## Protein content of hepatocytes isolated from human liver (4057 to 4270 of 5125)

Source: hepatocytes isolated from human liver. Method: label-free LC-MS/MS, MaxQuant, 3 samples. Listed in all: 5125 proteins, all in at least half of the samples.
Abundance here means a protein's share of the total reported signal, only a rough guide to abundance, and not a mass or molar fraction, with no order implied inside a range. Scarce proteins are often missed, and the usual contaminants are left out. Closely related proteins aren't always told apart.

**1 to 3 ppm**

| symbol | name |
| --- | --- |
| AAMP | Angio-associated migratory cell protein |
| ABCF2 | ATP-binding cassette sub-family F member 2 |
| ACAT1 |  |
| AFG1L | AFG1-like ATPase |
| ALKBH5 | RNA demethylase ALKBH5 |
| ANAPC5 | Anaphase-promoting complex subunit 5 |
| APBA1 | Amyloid-beta A4 precursor protein-binding family A member 1 |
| AQP9 | Aquaporin-9 |
| ARFIP1 | Arfaptin-1 |
| ARIH1 | E3 ubiquitin-protein ligase ARIH1 |
| ARMH3 | Armadillo-like helical domain-containing protein 3 |
| ATM | Serine-protein kinase ATM |
| B4GALT4 | Beta-1,4-galactosyltransferase 4 |
| B4GALT7 | Beta-1,4-galactosyltransferase 7 |
| BABAM2 | BRISC and BRCA1-A complex member 2 |
| BLCAP | Apoptosis inducing factor BLCAP |
| BRAT1 | Integrator complex assembly factor BRAT1 |
| BUD13 | BUD13 homolog |
| BUD23 | 18S rRNA (guanine-N(7))-methyltransferase |
| CAMLG | Guided entry of tail-anchored proteins factor CAMLG |
| CANT1 | Soluble calcium-activated nucleotidase 1 |
| CASP4 | Caspase-4 |
| CCDC134 | Coiled-coil domain-containing protein 134 |
| CCDC50 | Coiled-coil domain-containing protein 50 |
| CD40 | Tumor necrosis factor receptor superfamily member 5 |
| CDK13 | Cyclin-dependent kinase 13 |
| CEBPA | CCAAT/enhancer-binding protein alpha |
| CHAMP1 | Chromosome alignment-maintaining phosphoprotein 1 |
| CHMP4A | Charged multivesicular body protein 4a |
| CLCN3 | H(+)/Cl(-) exchange transporter 3 |
| CLDN12 | Claudin-12 |
| CLGN | Calmegin |
| CLN6 | Ceroid-lipofuscinosis neuronal protein 6 |
| COMMD3-BMI1 | Polycomb complex protein BMI-1 |
| COQ10B | Coenzyme Q-binding protein COQ10 homolog B, mitochondrial |
| COQ4 | Ubiquinone biosynthesis protein COQ4 homolog, mitochondrial |
| COX19 | Cytochrome c oxidase assembly protein COX19 |
| CRADD | Death domain-containing protein CRADD |
| CSRP2 | Cysteine and glycine-rich protein 2 |
| CTDNEP1 | CTD nuclear envelope phosphatase 1 |
| CWC15 | Spliceosome-associated protein CWC15 homolog |
| CYP2U1 | Cytochrome P450 2U1 |
| DAP | Death-associated protein 1 |
| DCAF13 | DDB1- and CUL4-associated factor 13 |
| DCTN4 | Dynactin subunit 4 |
| DDA1 | DET1- and DDB1-associated protein 1 |
| DDAH2 | Putative hydrolase DDAH2 |
| DDX47 | Probable ATP-dependent RNA helicase DDX47 |
| DDX50 | ATP-dependent RNA helicase DDX50 |
| DEPDC5 | GATOR1 complex protein DEPDC5 |
| DEPTOR | DEP domain-containing mTOR-interacting protein |
| DIP2A | Disco-interacting protein 2 homolog A |
| DMAP1 | DNA methyltransferase 1-associated protein 1 |
| DOCK1 | Dedicator of cytokinesis protein 1 |
| DOLK | Dolichol kinase |
| DSC2 | Desmocollin-2 |
| ELP1 | Elongator complex protein 1 |
| ENDOD1 | Endonuclease domain-containing 1 protein |
| ERCC5 | DNA excision repair protein ERCC-5 |
| ERF | ETS domain-containing transcription factor ERF |
| EXOC4 | Exocyst complex component 4 |
| EXOC5 | Exocyst complex component 5 |
| F8VP50 | aldehyde dehydrogenase (NAD(+)) |
| FAM241B | Protein FAM241B |
| FLCN | Folliculin |
| FRG1 | Protein FRG1 |
| FTO | Alpha-ketoglutarate-dependent dioxygenase FTO |
| GAS2 | Growth arrest-specific protein 2 |
| GATAD2A | Transcriptional repressor p66-alpha |
| GBP7 | Guanylate-binding protein 7 |
| GMDS | GDP-mannose 4,6 dehydratase |
| GPAT4 | Glycerol-3-phosphate acyltransferase 4 |
| GPRC5C | G-protein coupled receptor family C group 5 member C |
| GPT2 | Alanine aminotransferase 2 |
| GTF3C4 | General transcription factor 3C polypeptide 4 |
| GTPBP6 | Putative GTP-binding protein 6 |
| HELZ2 | 3'-5' exoribonuclease HELZ2 |
| HERC2 | E3 ubiquitin-protein ligase HERC2 |
| HLA-B | HLA class I histocompatibility antigen, B alpha chain |
| HMGN5 | High mobility group nucleosome-binding domain-containing protein 5 |
| HPRT1 | Hypoxanthine-guanine phosphoribosyltransferase |
| HS1BP3 | HCLS1-binding protein 3 |
| HSPA2 | Heat shock-related 70 kDa protein 2 |
| HYAL1 | Hyaluronidase-1 |
| IKBKB | Inhibitor of nuclear factor kappa-B kinase subunit beta |
| INTS10 | Integrator complex subunit 10 |
| INTS4 | Integrator complex subunit 4 |
| IPO8 | Importin-8 |
| IST1 | IST1 homolog |
| ITGB5 | Integrin beta-5 |
| JMJD8 | JmjC domain-containing protein 8 |
| KLC2 | Kinesin light chain 2 |
| KLHL22 | Kelch-like protein 22 |
| KYAT1 | Kynurenine--oxoglutarate transaminase 1 |
| LAGE3 | EKC/KEOPS complex subunit LAGE3 |
| LDLR | Low-density lipoprotein receptor |
| LIPC | Hepatic triacylglycerol lipase |
| LSM6 | U6 snRNA-associated Sm-like protein LSm6 |
| MANBA | Beta-mannosidase |
| MED16 | Mediator of RNA polymerase II transcription subunit 16 |
| METAP1 | Methionine aminopeptidase 1 |
| MFSD10 | Major facilitator superfamily domain-containing protein 10 |
| MOCS2 | Molybdopterin synthase catalytic subunit |
| MPHOSPH10 | U3 small nucleolar ribonucleoprotein protein MPP10 |
| MRPL35 | Large ribosomal subunit protein bL35m |
| MRPS17 | Small ribosomal subunit protein uS17m |
| MRPS9 | Small ribosomal subunit protein uS9m |
| MTG2 | Mitochondrial ribosome-associated GTPase 2 |
| MTMR12 | Myotubularin-related protein 12 |
| MTX3 | Metaxin-3 |
| MYG1 | MYG1 exonuclease |
| MYH6 | Myosin-6 |
| MYRIP | Rab effector MyRIP |
| NAGPA | N-acetylglucosamine-1-phosphodiester alpha-N-acetylglucosaminidase |
| NBEAL1 | Neurobeachin-like protein 1 |
| NCBP2AS2 | Protein NCBP2AS2 |
| NCOA5 | Nuclear receptor coactivator 5 |
| NELFA | Negative elongation factor A |
| NFKB2 | Nuclear factor NF-kappa-B p100 subunit |
| NGDN | Neuroguidin |
| NIFK | MKI67 FHA domain-interacting nucleolar phosphoprotein |
| NRM | Nurim |
| NSA2 | Ribosome biogenesis protein NSA2 homolog |
| OGFOD3 | 2-oxoglutarate and iron-dependent oxygenase domain-containing protein 3 |
| PAN2 | PAN2-PAN3 deadenylation complex catalytic subunit PAN2 |
| PANK4 | 4'-phosphopantetheine phosphatase |
| PAXX | Protein PAXX |
| PCDH1 | Protocadherin-1 |
| PCID2 | PCI domain-containing protein 2 |
| PEX26 | Peroxisome assembly protein 26 |
| PGS1 | CDP-diacylglycerol--glycerol-3-phosphate 3-phosphatidyltransferase, mitochondrial |
| PIGQ | Phosphatidylinositol N-acetylglucosaminyltransferase subunit Q |
| PIP4P1 | Type 1 phosphatidylinositol 4,5-bisphosphate 4-phosphatase |
| PLPP3 | Phospholipid phosphatase 3 |
| PNO1 | RNA-binding protein PNO1 |
| POF1B | Protein POF1B |
| POLR2C | DNA-directed RNA polymerase II subunit RPB3 |
| PPAT | Amidophosphoribosyltransferase |
| PPM1K | Protein phosphatase Mn(2+)-dependent 1K |
| PPM1L | Protein phosphatase 1L |
| PPP1R3B | Protein phosphatase 1 regulatory subunit 3B |
| PPP3CA | Protein phosphatase 3 catalytic subunit alpha |
| PRPF18 | Pre-mRNA-splicing factor 18 |
| PTPN9 | Tyrosine-protein phosphatase non-receptor type 9 |
| PUM1 | Pumilio homolog 1 |
| PUM2 | Pumilio homolog 2 |
| PXN | Paxillin |
| RAB24 | Ras-related protein Rab-24 |
| RABGGTB | Geranylgeranyl transferase type-2 subunit beta |
| RBBP5 | Retinoblastoma-binding protein 5 |
| RBM26 | RNA-binding protein 26 |
| RHBDD2 | Rhomboid domain-containing protein 2 |
| RINT1 | RAD50-interacting protein 1 |
| RNF123 | E3 ubiquitin-protein ligase RNF123 |
| RPAP1 | RNA polymerase II-associated protein 1 |
| RPP25L | Ribonuclease P protein subunit p25-like protein |
| RRP1B | Ribosomal RNA processing protein 1 homolog B |
| RSL24D1 | Probable ribosome biogenesis protein RLP24 |
| RWDD1 | RWD domain-containing protein 1 |
| SAP18 | Histone deacetylase complex subunit SAP18 |
| SAYSD1 | SAYSvFN domain-containing protein 1 |
| SCAF4 | SR-related and CTD-associated factor 4 |
| SETD3 | Actin-histidine N-methyltransferase |
| SGSH | N-sulphoglucosamine sulphohydrolase |
| SLC16A7 | Monocarboxylate transporter 2 |
| SLC29A1 | Equilibrative nucleoside transporter 1 |
| SLC35A1 | CMP-sialic acid transporter |
| SLC49A4 | Solute carrier family 49 member 4 |
| SMAD2 | Mothers against decapentaplegic homolog 2 |
| SMARCA1 | SWI/SNF-related matrix-associated actin-dependent regulator of chromatin subfamily A member 1 |
| SMARCA4 | SWI/SNF-related matrix-associated actin-dependent regulator of chromatin subfamily A member 4 |
| SNX33 | Sorting nexin-33 |
| SOWAHB | Ankyrin repeat domain-containing protein SOWAHB |
| SPG21 | Maspardin |
| SRPK1 | SRSF protein kinase 1 |
| SRXN1 | Sulfiredoxin-1 |
| STAG1 | Cohesin subunit SA-1 |
| SYPL2 | Synaptophysin-like protein 2 |
| TAF5 | Transcription initiation factor TFIID subunit 5 |
| TCTA | T-cell leukemia translocation-altered gene protein |
| TDP2 | Tyrosyl-DNA phosphodiesterase 2 |
| TELO2 | Telomere length regulation protein TEL2 homolog |
| THOC6 | THO complex subunit 6 |
| THOC7 | THO complex subunit 7 |
| THYN1 | Thymocyte nuclear protein 1 |
| TMEM115 | Transmembrane protein 115 |
| TMEM30B | Cell cycle control protein 50B |
| TMEM94 | Transmembrane protein 94 |
| TMF1 | TATA element modulatory factor |
| TOX4 | TOX high mobility group box family member 4 |
| TRAFD1 | TRAF-type zinc finger domain-containing protein 1 |
| TRIM33 | E3 ubiquitin-protein ligase TRIM33 |
| TRIM47 | E3 ubiquitin-protein ligase TRIM47 |
| TSSC4 | U5 small nuclear ribonucleoprotein TSSC4 |
| TTC1 | Tetratricopeptide repeat protein 1 |
| TUBGCP3 | Gamma-tubulin complex component 3 |
| TUBGCP6 | Gamma-tubulin complex component 6 |
| UBR3 | E3 ubiquitin-protein ligase UBR3 |
| UPF3B | Regulator of nonsense transcripts 3B |
| UQCC4 | Ubiquinol-cytochrome c reductase complex assembly factor 4 |
| USP19 | Ubiquitin carboxyl-terminal hydrolase 19 |
| USP40 | Ubiquitin carboxyl-terminal hydrolase 40 |
| UTP15 | U3 small nucleolar RNA-associated protein 15 homolog |
| VPS28 | Vacuolar protein sorting-associated protein 28 homolog |
| VPS33B | Vacuolar protein sorting-associated protein 33B |
| VWA1 | von Willebrand factor A domain-containing protein 1 |
| WDR48 | WD repeat-containing protein 48 |
| WDR75 | WD repeat-containing protein 75 |
| WLS | Protein wntless homolog |
| WTAP | Pre-mRNA-splicing regulator WTAP |
| ZCCHC8 | Zinc finger CCHC domain-containing protein 8 |
| ZNF22 | Zinc finger protein 22 |
| ZNF512 | Zinc finger protein 512 |
| ZRANB2 | Zinc finger Ran-binding domain-containing protein 2 |